Rattus norvegicus Dedicator of cytokinesis 10 (Dock10)

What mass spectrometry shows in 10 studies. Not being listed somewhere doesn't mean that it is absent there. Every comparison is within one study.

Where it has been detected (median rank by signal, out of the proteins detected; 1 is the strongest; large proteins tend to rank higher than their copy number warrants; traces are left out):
- hippocampus  no. 1800 of 5600 (3 studies, 1300 to 2600)
- NR8383 cells  no. 2000 of 6000 (1 study)
- spinal cord  no. 2700 of 6700 (2 studies, 1900 to 3400)
- R28 cells  no. 2300 of 4200 (1 study)
- trigeminal ganglion  no. 2500 of 4800 (1 study)
- neurointermediate lobe of pituitary  no. 3800 of 7000 (1 study)
- INS-1E cells  no. 6800 of 10000 (1 study)